Lrp2bp, LRP2-binding protein in Mus musculus

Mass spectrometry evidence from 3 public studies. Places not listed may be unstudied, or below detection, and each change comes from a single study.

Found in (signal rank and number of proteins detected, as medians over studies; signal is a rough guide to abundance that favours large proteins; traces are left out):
* sperm — #2800 of 4600 (2 studies, 2700 to 2900)

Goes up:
* brain of C57BL/6J mice; 4 weeks vs 1 week of age: 2.2× (n=9)
* kidney of C57BL/6J mice; 4 weeks vs 1 week of age: 1.8× (n=10)